# Homo sapiens 26S proteasome non-ATPase regulatory subunit 5 (PSMD5) [Q16401] (entries 1 to 239 of 958)

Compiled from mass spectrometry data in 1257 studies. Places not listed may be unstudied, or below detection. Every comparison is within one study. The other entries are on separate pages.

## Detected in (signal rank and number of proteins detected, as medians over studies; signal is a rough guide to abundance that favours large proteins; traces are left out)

DKFZ-BT66 cells; no. 220 of 5700 (1 study)
DKFZ-BT40 cells; no. 230 of 5600 (1 study)
patient-derived tumoroids; no. 270 of 6600 (1 study)
cultured adipocytes; no. 280 of 6000 (1 study)
articular chondrocytes; no. 430 of 7200 (1 study)
KM12SM cells; no. 420 of 6700 (1 study)
skin tumor; no. 420 of 6500 (1 study)
BT-474 cells; no. 460 of 5800 (4 studies, 320 to 760)
hESC-derived organoids; no. 530 of 7200 (1 study)
KM12C cells; no. 510 of 6800 (1 study)
limbal epithelial stem cells; no. 400 of 4100 (1 study)
OE19 cells; no. 360 of 3200 (1 study)
PNT1A cells; no. 460 of 5300 (1 study)
LM3 cells; no. 460 of 5300 (1 study)
OECM-1 cells; no. 530 of 6700 (1 study)
placenta barrier model; no. 560 of 7000 (1 study)
K562 cells; no. 520 of 5900 (24 studies, middle half 380 to 700)
osteosarcoma cells; no. 570 of 7100 (1 study)
DU145 cells; no. 540 of 6200 (2 studies, 470 to 610)
SaOS-2 cells; no. 500 of 5400 (2 studies, 330 to 680)
PSN1 cells; no. 650 of 8900 (1 study)
Panc 10.05 cells; no. 510 of 5500 (1 study)
prostate cancer organoids; no. 580 of 7100 (1 study)
lentoid bodies; no. 650 of 8700 (1 study)
organotypic epidermis; no. 580 of 6700 (1 study)
H4 neuroglioma cells; no. 420 of 3500 (1 study)
IMR-90 cells; no. 620 of 7500 (1 study)
endothelial cells; no. 480 of 4300 (1 study)
UMRC-2 cells; no. 360 of 2400 (1 study)
MKL-1 cells (Homo sapiens with Merkel cell polyomavirus); no. 460 of 3900 (1 study)
WaGa cells (Homo sapiens with Merkel cell polyomavirus); no. 470 of 4200 (1 study)
synovial fibroblasts; no. 420 of 3200 (2 studies, 240 to 590)
prostate tumor orthograft (Homo sapiens with Mus musculus); no. 400 of 3000 (1 study)
SNU-423 cells; no. 610 of 6600 (1 study)
naive T cells; no. 550 of 5400 (1 study)
triple-negative breast cancer cells; no. 370 of 2300 (1 study)
H1299 cells; no. 680 of 7300 (3 studies, 600 to 1300)
cholangiocytes; no. 700 of 7500 (1 study)
osteoblasts; no. 680 of 7100 (1 study)
stem cell-derived cardiomyocyte aggregates; no. 510 of 4000 (1 study)
HCC1937 cells; no. 520 of 4100 (1 study)
PeTa cells; no. 500 of 3700 (1 study)
OCI-Ly1 cells; no. 740 of 7900 (1 study)
NCI-H660 cells; no. 810 of 9500 (1 study)
SNU-475 cells; no. 270 of 1000 (1 study)
MDA-MB-415 cells; no. 550 of 4000 (1 study)
MFM223 and MDA-MB-231 cells; no. 730 of 6900 (1 study)
skeletal muscle myotubes; no. 510 of 3400 (2 studies, 460 to 570)
cervical squamous cell carcinoma cells; no. 700 of 6300 (1 study)
LS180 cells; no. 920 of 11000 (1 study)
RKO cells; no. 640 of 5200 (9 studies, middle half 550 to 720)
medulloblastoma tumor; no. 820 of 8300 (1 study)
MCF7 and T47D cells; no. 780 of 7400 (1 study)
pancreatic stellate cells; no. 600 of 4200 (1 study)
HCCLM3 cells; no. 710 of 5800 (1 study)
BJ-5ta cells; no. 740 of 6400 (1 study)
lymphoma cell lines; no. 890 of 9100 (1 study)
skin organoid epidermis; no. 780 of 7100 (1 study)
RD cells; no. 820 of 7700 (2 studies, 640 to 1000)
dental pulp stem cells; no. 620 of 4400 (1 study)
memory T cells; no. 720 of 5500 (1 study)
cancer cell lines; no. 810 of 6900 (2 studies, 700 to 910)
A2780 cells; no. 760 of 6100 (4 studies, 670 to 920)
HUVEC-CS cells; no. 760 of 5900 (1 study)
A549 cells (Homo sapiens with Influenza B virus); no. 720 of 5300 (1 study)
lung endothelial cells; no. 910 of 8500 (1 study)
kidney endothelial cells; no. 910 of 8500 (1 study)
pancreatic neuroendocrine neoplasm; no. 830 of 7000 (1 study)
CD3+ T cells; no. 550 of 3100 (1 study)
A549 cells (Homo sapiens with Influenza A virus); no. 840 of 7100 (4 studies, 630 to 2200)
U-87 MG cells; no. 730 of 5200 (4 studies, 160 to 1600)
Ewing sarcoma xenograft tumors (Homo sapiens with Mus musculus); no. 760 of 5600 (1 study)
IGROV1 cells; no. 730 of 5200 (1 study)
SW1710 cells; no. 510 of 2500 (1 study)
OE33 cells; no. 680 of 4600 (2 studies, 320 to 1000)
reticulocytes; no. 350 of 1200 (1 study)
SK-MEL-239 cells; no. 700 of 4700 (1 study)
bone marrow mesenchymal stem cells; no. 760 of 5500 (2 studies, 710 to 810)
MDA-MB-231-LM2 cells; no. 770 of 5600 (1 study)
endothelial colony forming cells; no. 940 of 8300 (1 study)
GAMG cells; no. 860 of 7000 (2 studies, 820 to 910)
red blood cells; no. 230 of 490 (7 studies, 110 to 300)
cartilage chondrocytes; no. 580 of 3100 (1 study)
GP2d cells; no. 830 of 6200 (1 study)
CaOV3 cells; no. 750 of 5000 (1 study)
differentiated neural progenitor cells; no. 820 of 5900 (1 study)
exocrine pancreas; no. 810 of 5800 (2 studies, 790 to 820)
brain endothelial cells; no. 980 of 8500 (1 study)
intervertebral disc; no. 400 of 1400 (1 study)
SKOV3-IP1 cells; no. 840 of 6300 (1 study)
MNT-1 cells; no. 810 of 5800 (2 studies, 630 to 1000)
SQ20B cells; no. 610 of 3200 (1 study)
OKF6/TERT1 cells; no. 690 of 4100 (1 study)
WM239A cells; no. 920 of 7200 (1 study)
HFFF-TERT fibroblasts (Homo sapiens with human cytomegalovirus); no. 830 of 5800 (1 study)
T47D cells; no. 710 of 4300 (8 studies, middle half 580 to 900)
jejunal enteroids; no. 900 of 6700 (1 study)
kidney tubular epithelial cells; no. 1000 of 9200 (1 study)
conventional CD4+ T cells; no. 600 of 3000 (1 study)
liver sinusoidal endothelial cells; no. 910 of 6800 (1 study)
breast tumor; no. 700 of 4100 (7 studies, 390 to 1400)
BT-549 cells; no. 850 of 5900 (4 studies, 790 to 1300)
nasal mucosa; no. 700 of 4000 (1 study)
cancer-associated fibroblasts; no. 910 of 6700 (2 studies, 780 to 1000)
HMy2.C1R cells; no. 980 of 7700 (1 study)
RD cells (Homo sapiens with Enterovirus A71); no. 570 of 2600 (1 study)
MCF7-TR cells; no. 620 of 3100 (1 study)
pericytes; no. 900 of 6500 (1 study)
SK-BR-3 cells; no. 840 of 5600 (3 studies, 300 to 1100)
regulatory T cells; no. 630 of 3100 (1 study)
A1847 cells; no. 750 of 4400 (1 study)
iPSC-derived myoblasts; no. 860 of 5700 (1 study)
adipocytes; no. 690 of 3700 (2 studies, 620 to 760)
LM2 cells; no. 980 of 7400 (1 study)
BT-20 cells; no. 880 of 6000 (2 studies, 370 to 1400)
1BR3-hTERT cells; no. 980 of 7400 (1 study)
KURAMOCHI cells; no. 810 of 5100 (1 study)
cardiac endothelial cells; no. 1000 of 8400 (1 study)
blood outgrowth endothelial cells; no. 1000 of 8300 (1 study)
liver endothelial cells; no. 1100 of 8400 (1 study)
choroid plexus organoids; no. 910 of 6300 (1 study)
HUVEC; no. 900 of 6000 (7 studies, 700 to 1100)
hepatic progenitor cells; no. 670 of 3400 (1 study)
coronary artery smooth muscle cells; no. 710 of 3800 (1 study)
BxPC-3 cells; no. 670 of 3300 (3 studies, 660 to 690)
ovarian tumor; no. 990 of 7300 (3 studies, 870 to 1800)
pancreatic cancer cells; no. 980 of 7000 (2 studies, 810 to 1100)
SCaBER cells; no. 860 of 5400 (1 study)
stem cell-derived islets; no. 810 of 4700 (1 study)
brown adipocytes; no. 650 of 3100 (1 study)
AC16 cells; no. 960 of 6500 (2 studies, 900 to 1000)
pancreatic islets; no. 810 of 4700 (3 studies, 750 to 960)
CD4+CCR6+ T cells; no. 840 of 5000 (1 study)
skull bone marrow; no. 790 of 4300 (1 study)
umbilical vein endothelial cells; no. 870 of 5400 (5 studies, 760 to 1300)
bone marrow mesenchymal stromal cells; no. 830 of 4800 (2 studies, 760 to 910)
C-33 A cells; no. 440 of 1400 (1 study)
urothelial tumoroids; no. 740 of 3800 (1 study)
DLD-1 cells; no. 780 of 4200 (8 studies, middle half 710 to 840)
jejunal mucosa; no. 970 of 6400 (1 study)
giant cell tumor of bone cells; no. 1000 of 7000 (1 study)
MIA PaCa-2 cells; no. 860 of 5100 (13 studies, middle half 700 to 1100)
blood; no. 380 of 950 (3 studies, 92 to 380)
NCM460 cells; no. 450 of 1300 (1 study)
adrenal gland; no. 980 of 6300 (3 studies, 680 to 1200)
NCI-H1975 cells; no. 910 of 5500 (2 studies, 850 to 970)
EGI-1 cells; no. 940 of 5800 (1 study)
aortic endothelial cells; no. 970 of 6100 (2 studies, 880 to 1100)
MRC-5 cells (Homo sapiens with Simian adenovirus Y25 with Severe acute respiratory syndrome coronavirus 2); no. 950 of 5900 (1 study)
Caco-2 cells; no. 870 of 4900 (6 studies, 410 to 2200)
H4 cells; no. 890 of 5100 (1 study)
HFF-1 cells (Homo sapiens with Human betaherpesvirus 5); no. 890 of 5100 (1 study)
intestinal epithelial cell monolayers; no. 920 of 5500 (1 study)
SiHa cells (Homo sapiens with Human papillomavirus type 16); no. 780 of 3900 (1 study)
bone marrow reticulocytes; no. 520 of 1700 (1 study)
cerebral thrombus; no. 290 of 530 (1 study)
urothelial tumor cells; no. 760 of 3700 (1 study)
pelvis bone marrow; no. 940 of 5500 (1 study)
A549 cells (Homo sapiens with Human adenovirus C serotype 5); no. 960 of 5600 (1 study)
vertebra bone marrow; no. 940 of 5400 (1 study)
adrenal medulla; no. 630 of 2400 (1 study)
A673 cells; no. 990 of 5900 (2 studies, 960 to 1000)
MRC-5 cells; no. 880 of 4700 (2 studies, 880 to 890)
naive pluripotent stem cells; no. 840 of 4300 (1 study)
iPSC-derived endothelial cells; no. 1100 of 6700 (1 study)
SUM159PT cells; no. 960 of 5600 (5 studies, 770 to 1300)
dermal lymphatic endothelial cells; no. 880 of 4600 (1 study)
cultured cancer cells; no. 1200 of 8300 (1 study)
olfactory neuroepithelial cells; no. 700 of 2900 (1 study)
brain microvascular endothelial cells; no. 900 of 4900 (5 studies, 580 to 1100)
meibomian gland carcinoma cells; no. 790 of 3800 (1 study)
BLM cells; no. 1100 of 7700 (1 study)
AML blasts; no. 980 of 5800 (2 studies, 620 to 1300)
N/TERT keratinocytes; no. 890 of 4700 (1 study)
trophectoderm-like cells; no. 1200 of 8600 (1 study)
H9 embryonic stem cells; no. 890 of 4600 (1 study)
KM12L4a cells; no. 990 of 5600 (1 study)
myoblasts; no. 760 of 3400 (1 study)
lung tumor; no. 910 of 4700 (5 studies, 670 to 1500)
pericytes (Homo sapiens with Human immunodeficiency virus 1 with Severe acute respiratory syndrome coronavirus 2); no. 1100 of 6500 (1 study)
dermis; no. 670 of 2500 (2 studies, 520 to 820)
Hs 766T cells; no. 650 of 2400 (2 studies, 640 to 660)
iPSC-derived midbrain progenitor cells; no. 1100 of 6700 (1 study)
infected red blood cells (Plasmodium falciparum with Homo sapiens); no. 580 of 1900 (1 study)
Tig120 fibroblasts; no. 790 of 3500 (1 study)
H1792 cells; no. 720 of 2900 (1 study)
lung microvascular endothelial cells; no. 910 of 4600 (1 study)
SK-OV-3 cells; no. 890 of 4400 (4 studies, 740 to 1800)
Merkel cell carcinoma xenograft tumor (Homo sapiens with Mus musculus); no. 1400 of 11000 (1 study)
myoblasts (Homo sapiens with Zika virus); no. 770 of 3300 (1 study)
NCI-H1568 cells; no. 1100 of 7200 (1 study)
ReN-derived astrocytes; no. 650 of 2300 (1 study)
SCC13 cells; no. 890 of 4400 (1 study)
bronchial epithelial cells (Homo sapiens with Severe acute respiratory syndrome-related coronavirus); no. 1000 of 5400 (1 study)
internal thoracic artery endothelial cells; no. 740 of 3000 (1 study)
glioblastoma cells; no. 1100 of 6800 (4 studies, 900 to 1400)
mobilized peripheral blood CD34+ cells; no. 1200 of 8300 (1 study)
leukemic stem/progenitor cells; no. 1200 of 7800 (1 study)
paraganglioma; no. 800 of 3500 (1 study)
ARPE-19 cells; no. 1100 of 6600 (2 studies, 790 to 1400)
sperm; no. 690 of 2600 (9 studies, middle half 600 to 990)
KG-1a cells; no. 1100 of 6000 (1 study)
SK-MEL-28 cells; no. 1100 of 7000 (2 studies, 790 to 1500)
SW1990 cells; no. 1100 of 7000 (1 study)
A549 cells; no. 1100 of 6200 (27 studies, middle half 820 to 1300)
craniopharyngioma; no. 830 of 3600 (1 study)
HFF-1 cells; no. 950 of 4700 (4 studies, 780 to 1300)
bronchial epithelial cells (Homo sapiens with Severe acute respiratory syndrome coronavirus 2); no. 1000 of 5400 (1 study)
HT-29 cells; no. 1200 of 7500 (5 studies, 620 to 1700)
bone marrow stromal cells; no. 740 of 2800 (2 studies, 490 to 980)
ovarian carcinoma; no. 920 of 4400 (1 study)
MCF-7 cells; no. 940 of 4600 (32 studies, middle half 640 to 1300)
AsPC-1 cells; no. 880 of 4000 (3 studies, 710 to 1100)
trophoblast stem cells; no. 1000 of 5200 (2 studies, 710 to 1300)
medulloblastoma; no. 1200 of 7700 (2 studies, 790 to 1700)
EA.hy926 cells; no. 1200 of 7900 (2 studies, 1200 to 1300)
bone marrow leukemic blasts; no. 650 of 2200 (1 study)
A431/CCKBR cells; no. 830 of 3500 (1 study)
Huh1 cells; no. 1100 of 5900 (2 studies, 870 to 1300)
U251 cells; no. 1000 of 5400 (3 studies, 980 to 1200)
Hep3B2.1-7 cells; no. 1100 of 6600 (1 study)
SK-MEL-147 cells; no. 1300 of 8000 (1 study)
22Rv1 cells; no. 1000 of 5200 (7 studies, 720 to 1500)
H441 cells; no. 1200 of 7600 (3 studies, 850 to 1300)
HBEC3-KT cells; no. 960 of 4600 (1 study)
SW480 cells; no. 1100 of 6500 (9 studies, middle half 1000 to 1400)
prostate cancer cells; no. 1300 of 8400 (2 studies, 970 to 1600)
skin fibroblasts; no. 900 of 4100 (9 studies, middle half 710 to 1200)
MDA-MB-231 cells; no. 930 of 4300 (38 studies, middle half 750 to 1300)
bone marrow stromal stem cells; no. 860 of 3700 (1 study)
skin; no. 830 of 3400 (11 studies, middle half 590 to 970)
QH cells; no. 840 of 3500 (1 study)
A-498 cells; no. 1000 of 5300 (2 studies, 1000 to 1100)
hepatic stellate cells; no. 1100 of 6400 (1 study)
iPSC-derived astrocytes (Homo sapiens with JC polyomavirus); no. 1200 of 7600 (1 study)
midbrain organoids; no. 1100 of 6300 (1 study)
kidney tubulointerstitium; no. 1200 of 6800 (1 study)
H226 cells; no. 800 of 3100 (1 study)
CD4+ T cells; no. 1300 of 7700 (3 studies, 680 to 3100)